# Snapc1 – snRNA-activating protein complex subunit 1 in Mus musculus

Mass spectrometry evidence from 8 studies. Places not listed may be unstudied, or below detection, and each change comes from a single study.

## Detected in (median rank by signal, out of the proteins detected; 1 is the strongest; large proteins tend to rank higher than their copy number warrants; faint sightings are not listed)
embryonic stem cells  no. 4700 of 7200 (2 studies, 4300 to 5100)
MIN6 cells  no. 5300 of 8300 (1 study)
spermatocytes  no. 4900 of 7000 (1 study)

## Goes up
Myc knockout vs control — splenic follicular B cells from mice, sorted and activated in culture with anti-IgM and IL-4 for 24 h — 1.7× (n=3)
CD3/CD28 activation for 48 h vs non-stimulated, empty vector — primary CD4+ T cells from mice transduced with an empty vector — 1.5× (n=4)
CD3/CD28 stimulation for 48 h vs not stimulated, Foxk1 knockout — CD8+ T cells from wild-type mice — 1.6× (n=4)
early pachytene vs zygotene spermatocytes — sorted male germ cells from mouse testis — 1.7× (n=3)

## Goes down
anti-IgM (40 h) vs naive — B cells purified from lymph nodes of adult C57BL/6 mice — 5.2× (n=3)
Compound 27 Elovl1 inhibitor (7 days) vs vehicle — membrane fraction of bone marrow cells from INR leukemic mice co-cultured with bone marrow endothelial cells — 1.6× (n=3)
zygotene vs leptotene spermatocytes — sorted male germ cells from mouse testis — 2.2× (n=3)